# GFP-VPS4a interactors in RNAseK knockout versus control human U2OS cells

RNAseK is a small transmembrane protein associated with the V-ATPase proton pump, and it is needed for efficient degradation of autophagosomes in lysosomes. GFP-tagged VPS4a was expressed in U2OS cells edited with CRISPR/Cas9 to lack RNAseK and in control cells. After 3 hours of amino acid starvation, the VPS4a complexes were captured on GFP-binding beads and compared between the two cell types. VPS4a is the ATPase that removes ESCRT-III subunits from membranes.

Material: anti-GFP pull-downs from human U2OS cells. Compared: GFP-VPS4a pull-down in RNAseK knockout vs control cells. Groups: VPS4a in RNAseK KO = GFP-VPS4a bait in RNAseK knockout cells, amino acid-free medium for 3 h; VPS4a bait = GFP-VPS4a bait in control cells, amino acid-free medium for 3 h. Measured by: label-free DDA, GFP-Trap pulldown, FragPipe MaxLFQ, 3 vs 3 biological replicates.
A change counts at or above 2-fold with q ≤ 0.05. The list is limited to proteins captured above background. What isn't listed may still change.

Of 1665 proteins compared, 6 were higher and 2 lower in “VPS4a in RNAseK KO” than in “VPS4a bait”.

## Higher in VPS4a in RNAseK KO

| gene or accession | factor | replicates agreeing | q |
| --- | --- | --- | --- |
| CHMP5 | 3.1x | 3/3 | 0.003 |
| CHMP2A | 2.9x | 3/3 | 0.0005 |
| CHMP1B | 2.9x | 3/3 | 0.003 |
| I3L4J1 | 2.9x | 3/3 | 0.04 |
| HSPB1 | 2.5x | 3/3 | 0.0005 |
| CRYAB | 2.2x | 3/3 | 0.003 |

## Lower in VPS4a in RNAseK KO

| gene name | factor | replicates agreeing | q |
| --- | --- | --- | --- |
| CNN1 | 4.8x | 3/3 | 0.0004 |
| TUBB2B | 2.5x | 2/2 | 0.03 |

The proteins more abundant with VPS4a in the knockout cells include the ESCRT-III subunits CHMP5, CHMP2A and CHMP1B. These are the filament components that VPS4 normally binds and disassembles. The knockout was made with a single guide RNA, so effects specific to that line cannot be fully excluded.